**CTHT_0010980 – Putative motor protein in Chaetomium thermophilum**

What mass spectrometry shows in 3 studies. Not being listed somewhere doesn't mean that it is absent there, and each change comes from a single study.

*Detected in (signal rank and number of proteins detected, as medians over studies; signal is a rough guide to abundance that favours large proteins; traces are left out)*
- mycelium  rank 2300 of 3700 (1 study)
- cultured cells  rank 2800 of 5000 (1 study)

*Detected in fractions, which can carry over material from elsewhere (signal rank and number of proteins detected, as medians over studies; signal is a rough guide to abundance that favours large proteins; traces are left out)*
- cultured cells, high-molecular-weight SEC fractions  rank 750 of 3000 (1 study)